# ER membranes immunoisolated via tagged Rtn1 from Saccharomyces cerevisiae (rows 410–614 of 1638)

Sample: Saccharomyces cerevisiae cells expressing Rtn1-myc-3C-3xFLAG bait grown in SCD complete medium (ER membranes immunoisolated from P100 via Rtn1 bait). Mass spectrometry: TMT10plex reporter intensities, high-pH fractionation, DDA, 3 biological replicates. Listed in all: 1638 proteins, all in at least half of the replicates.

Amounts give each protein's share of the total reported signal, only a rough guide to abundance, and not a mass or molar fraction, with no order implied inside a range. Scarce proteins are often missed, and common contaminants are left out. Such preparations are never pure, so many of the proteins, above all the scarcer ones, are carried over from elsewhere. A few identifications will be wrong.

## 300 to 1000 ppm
  ABP140 tRNA(Thr) (cytosine(32)-N(3))-methyltransferase [Q08641]
  AHA1 Hsp90 co-chaperone AHA1 [Q12449]
  ALG3 Dol-P-Man:Man(5)GlcNAc(2)-PP-Dol alpha-1,3-mannosyltransferase [P38179]
  ALG6 Dolichyl pyrophosphate Man9GlcNAc2 alpha-1,3-glucosyltransferase [Q12001]
  ANR2 Uncharacterized protein ANR2 [P36090]
  APL6 AP-3 complex subunit beta [P46682]
  ATF1 Alcohol O-acetyltransferase 1 [P40353]
  ATG26 Sterol 3-beta-glucosyltransferase [Q06321]
  ATG27 Autophagy-related protein 27 [P46989]
  ATG40 Autophagy-related protein 40 [Q99325]
  ATG44 Mitofissin [Q2V2P4]
  ATP3 ATP synthase subunit gamma, mitochondrial [P38077]
  AVT1 Vacuolar amino acid transporter 1 [P47082]
  BAP2 Leu/Val/Ile amino-acid permease [P38084]
  BOI1 BEM1-interacting protein 1 [P38041]
  BRF1 Transcription factor IIIB 70 kDa subunit [P29056]
  BRL1 Nucleus export protein BRL1 [P38770]
  BUD3 Bud site selection protein 3 [P25558]
  BZZ1 Protein BZZ1 [P38822]
  CBP3 Protein CBP3, mitochondrial [P21560]
  CCH1 Calcium-channel protein CCH1 [P50077]
  CDC14 Tyrosine-protein phosphatase CDC14 [Q00684]
  CDC50 Phospholipid-transporting ATPase accessory subunit CDC50 [P25656]
  CHS1 Chitin synthase 1 [P08004]
  CHS2 Chitin synthase 2 [P14180]
  CKA2 Casein kinase II subunit alpha' [P19454]
  CST26 2-acyl-1-lysophosphatidylinositol acyltransferase [P38226]
  CTR1 Copper transport protein CTR1 [P49573]
  CWP1 Cell wall protein CWP1 [P28319]
  CYR1 Adenylate cyclase [P08678]
  DBP10 ATP-dependent RNA helicase DBP10 [Q12389]
  DBP9 ATP-dependent RNA helicase DBP9 [Q06218]
  DCR2 Phosphatase DCR2 [Q05924]
  DFG5 Mannan endo-1,6-alpha-mannosidase DFG5 [Q05031]
  DIP5 Dicarboxylic amino acid permease [P53388]
  DLD1 D-lactate dehydrogenase [cytochrome] 1, mitochondrial [P32891]
  ECM29 Proteasome component ECM29 [P38737]
  ECM3 Protein ECM3 [Q99252]
  EFR3 Protein EFR3 [Q03653]
  EMA19 Efficient mitochondria targeting-associated protein 19 [Q12155]
  EMP65 Endoplasmic reticulum membrane protein 65 [P40085]
  EMP70 Transmembrane 9 superfamily member 1 [P32802]
  ENP2 Ribosome biogenesis protein ENP2 [P48234]
  ERP2 Protein ERP2 [P39704]
  ERP4 Protein ERP4 [Q12450]
  FAA3 Long-chain-fatty-acid--CoA ligase 3 [P39002]
  FAR3 Factor arrest protein 3 [P46671]
  FET3 Iron transport multicopper oxidase FET3 [P38993]
  FLC2 Flavin carrier protein 2 [P39719]
  FPR3 Peptidyl-prolyl cis-trans isomerase [P38911]
  FPR4 FK506-binding protein 4 [Q06205]
  FRT1 Protein HPH1 [Q99332]
  FSF1 Sideroflexin FSF1 [Q12029]
  FUI1 Uridine permease [P38196]
  GAR1 H/ACA ribonucleoprotein complex subunit GAR1 [P28007]
  GAS3 Probable 1,3-beta-glucanosyltransferase GAS3 [Q03655]
  GAS5 1,3-beta-glucanosyltransferase GAS5 [Q08193]
  GGC1 Mitochondrial GTP/GDP carrier protein 1 [P38988]
  GIN4 Serine/threonine-protein kinase GIN4 [Q12263]
  GPA1 Guanine nucleotide-binding protein alpha-1 subunit [P08539]
  GPI10 GPI mannosyltransferase 3 [P30777]
  GPI12 N-acetylglucosaminyl-phosphatidylinositol de-N-acetylase [P23797]
  GPI15 Phosphatidylinositol N-acetylglucosaminyltransferase subunit GPI15 [P53961]
  GRX7 Monothiol glutaredoxin-7 [P38068]
  GTT3 Glutathione transferase 3 [P39996]
  GUT2 Glycerol-3-phosphate dehydrogenase, mitochondrial [P32191]
  HIP1 Histidine permease [P06775]
  HUT1 UDP-galactose transporter homolog 1 [Q12520]
  HXT1 Low-affinity glucose transporter HXT1 [P32465]
  HXT7 High-affinity hexose transporter HXT7 [P39004]
  IKS1 Probable serine/threonine-protein kinase IKS1 [P47042]
  JEM1 DnaJ-like chaperone JEM1 [P40358]
  KEL1 Kelch repeat-containing protein 1 [P38853]
  KTR4 Probable mannosyltransferase KTR4 [P38131]
  LAS17 Proline-rich protein LAS17 [Q12446]
  LCB3 Dihydrosphingosine 1-phosphate phosphatase LCB3 [P47013]
  LCL2 Long chronological lifespan protein 2 [Q08045]
  LEC1 PX domain-containing protein LEC1 [Q06839]
  LEM3 Phospholipid-transporting ATPase accessory subunit LEM3 [P42838]
  LOA1 Lysophosphatidic acid:oleoyl-CoA acyltransferase 1 [Q06508]
  LSP1 Sphingolipid long chain base-responsive protein LSP1 [Q12230]
  LYP1 Lysine-specific permease [P32487]
  MAK16 Protein MAK16 [P10962]
  MAM3 Protein MAM3 [Q12296]
  MDJ1 DnaJ homolog 1, mitochondrial [P35191]
  MDM1 Structural protein MDM1 [Q01846]
  MIA40 Mitochondrial intermembrane space import and assembly protein 40 [P36046]
  MIC10 MICOS complex subunit MIC10 [Q96VH5]
  MIR1 Mitochondrial phosphate carrier protein [P23641]
  MKT1 Post-transcriptional regulator MKT1 [P40850]
  MNL1 ER degradation-enhancing alpha-mannosidase-like protein 1 [P38888]
  MNR2 Manganese resistance protein MNR2 [P35724]
  MON2 Protein MON2 [P48563]
  MPD1 Protein disulfide-isomerase MPD1 [Q12404]
  MYO1 Myosin-1 [P08964]
  MYO3 Myosin-3 [P36006]
  MYO5 Myosin-5 [Q04439]
  NBR9 Endonuclease NBR9 [Q08954]
  NEO1 Phospholipid-transporting ATPase NEO1 [P40527]
  NIC96 Nucleoporin NIC96 [P34077]
  NIP7 60S ribosome subunit biogenesis protein NIP7 [Q08962]
  NOG2 Nucleolar GTP-binding protein 2 [P53742]
  NOP14 Nucleolar complex protein 14 [Q99207]
  NOP53 Ribosome biogenesis protein NOP53 [Q12080]
  NOP8 60S ribosome subunit biogenesis protein NOP8 [Q08287]
  NOP9 Nucleolar protein 9 [P47077]
  NUG1 Nuclear GTP-binding protein NUG1 [P40010]
  NUP159 Nucleoporin NUP159 [P40477]
  NUP170 Nucleoporin NUP170 [P38181]
  NVJ1 Nucleus-vacuole junction protein 1 [P38881]
  OAC1 Mitochondrial oxaloacetate transport protein [P32332]
  OST2 Dolichyl-diphosphooligosaccharide--protein glycosyltransferase subunit OST2 [P46964]
  PDR12 ATP-dependent permease PDR12 [Q02785]
  PDR15 ATP-dependent permease PDR15 [Q04182]
  PEX31 Peroxisomal membrane protein PEX31 [P53203]
  PFA4 Palmitoyltransferase PFA4 [Q12006]
  PFF1 Vacuolar membrane protease [P38244]
  PGA1 GPI mannosyltransferase 2 subunit PGA1 [P53896]
  PHB2 Prohibitin-2 [P50085]
  PHO8 Repressible alkaline phosphatase [P11491]
  PLB1 Lysophospholipase 1 [P39105]
  PMC1 Calcium-transporting ATPase 2 [P38929]
  PRM8 Pheromone-regulated membrane protein 8 [P53174]
  PWP2 Periodic tryptophan protein 2 [P25635]
  QCR2 Cytochrome b-c1 complex subunit 2, mitochondrial [P07257]
  REH1 Cytoplasmic 60S subunit biogenesis factor REH1 [Q06709]
  RER1 Protein RER1 [P25560]
  RHO5 GTP-binding protein RHO5 [P53879]
  RKR1 E3 ubiquitin-protein ligase listerin [Q04781]
  ROM2 RHO1 GDP-GTP exchange protein 2 [P51862]
  RRP12 Ribosomal RNA-processing protein 12 [Q12754]
  RRP14 Ribosomal RNA-processing protein 14 [P36080]
  RRP15 Ribosomal RNA-processing protein 15 [Q06511]
  RSA3 Ribosome assembly protein 3 [Q05942]
  RVS161 Reduced viability upon starvation protein 161 [P25343]
  SCS3 Acyl-coenzyme A diphosphatase SCS3 [P53012]
  SEC11 Signal peptidase complex catalytic subunit SEC11 [P15367]
  SEC21 Coatomer subunit gamma [P32074]
  SEC28 Coatomer subunit epsilon [P40509]
  SEC5 Exocyst complex component SEC5 [P89102]
  SEC6 Exocyst complex component SEC6 [P32844]
  SEC8 Exocyst complex component SEC8 [P32855]
  SEN1 Helicase SEN1 [Q00416]
  SGD1 Suppressor of glycerol defect protein 1 [Q06132]
  SKY1 Serine/threonine-protein kinase SKY1 [Q03656]
  SLM1 Phosphatidylinositol 4,5-bisphosphate-binding protein SLM1 [P40485]
  SLY1 Protein SLY1 [P22213]
  SNU13 13 kDa ribonucleoprotein-associated protein [P39990]
  SPB1 27S pre-rRNA (guanosine(2922)-2'-O)-methyltransferase [P25582]
  SPB4 ATP-dependent rRNA helicase SPB4 [P25808]
  SPC110 Spindle pole body component 110 [P32380]
  SPO7 Sporulation-specific protein SPO7 [P18410]
  SPT23 Protein SPT23 [P35210]
  SRP54 Signal recognition particle subunit SRP54 [P20424]
  SRP72 Signal recognition particle subunit SRP72 [P38688]
  SSO1 Protein SSO1 [P32867]
  SSO2 Protein SSO2 [P39926]
  STT4 Phosphatidylinositol 4-kinase STT4 [P37297]
  STV1 V-type proton ATPase subunit a, Golgi isoform [P37296]
  SVP26 Protein SVP26 [P38869]
  SYG1 Protein SYG1 [P40528]
  TAN1 tRNA acetyltransferase TAN1 [P53072]
  TAO3 Cell morphogenesis protein PAG1 [P40468]
  TAT1 Valine/tyrosine/tryptophan amino-acid permease 1 [P38085]
  TCD1 tRNA threonylcarbamoyladenosine dehydratase 1 [P38756]
  TCD2 tRNA threonylcarbamoyladenosine dehydratase 2 [P36101]
  TGL4 Triacylglycerol lipase 4 [P36165]
  TIM50 Mitochondrial import inner membrane translocase subunit TIM50 [Q02776]
  TOM22 Mitochondrial import receptor subunit TOM22 [P49334]
  TPO3 Polyamine transporter 3 [Q06451]
  UBP10 Ubiquitin carboxyl-terminal hydrolase 10 [P53874]
  UFE1 Syntaxin UFE1 [P41834]
  URB2 Nucleolar pre-ribosomal-associated protein 2 [P47108]
  UTP10 U3 small nucleolar RNA-associated protein 10 [P42945]
  UTP20 U3 small nucleolar RNA-associated protein 20 [P35194]
  VPH2 Vacuolar ATPase assembly integral membrane protein VPH2 [P32341]
  YBL086C Uncharacterized protein YBL086C [P38177]
  YCK2 Casein kinase I homolog 2 [P23292]
  YCK3 Casein kinase I homolog 3 [P39962]
  YFR006W Uncharacterized peptidase YFR006W [P43590]
  YKT6 Synaptobrevin homolog YKT6 [P36015]
  YLH47 LETM1 domain-containing protein YLH47, mitochondrial [Q06493]
  YME1 Mitochondrial inner membrane i-AAA protease supercomplex subunit YME1 [P32795]
  YME2 Mitochondrial escape protein 2 [P32843]
  YNL115C Uncharacterized vacuolar membrane protein YNL115C [P53925]
  YOR097C Uncharacterized protein YOR097C [Q12274]
  YPP1 Cargo-transport protein YPP1 [P46951]
  YPT32 GTP-binding protein YPT32/YPT11 [P51996]
  YPT52 GTP-binding protein YPT52 [P36018]
  YTA12 Mitochondrial inner membrane m-AAA protease component YTA12 [P40341]
  YUR1 Probable mannosyltransferase YUR1 [P26725]
  ZRG17 Protein ZRG17 [P53735]

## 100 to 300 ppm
  AIM24 Altered inheritance of mitochondria protein 24, mitochondrial [P47127]
  BOI2 BEM1-interacting protein 2 [P39969]
  ODC2 Mitochondrial 2-oxodicarboxylate carrier 2 [Q99297]
  PAM16 Mitochondrial import inner membrane translocase subunit TIM16 [P42949]
  PPN1 Endopolyphosphatase [Q04119]
  RAX1 Bud site selection protein RAX1 [Q08760]
  RMD1 Sporulation protein RMD1 [Q03441]
  SMF1 Manganese transporter SMF1 [P38925]
  UTP7 U3 small nucleolar RNA-associated protein 7 [P40055]
  YHR097C Uncharacterized protein YHR097C [P38809]
  YIM1 Protein YIM1 [P28625]
  YMC2 Carrier protein YMC2, mitochondrial [P38087]
  YPR063C Uncharacterized protein YPR063C [Q12160]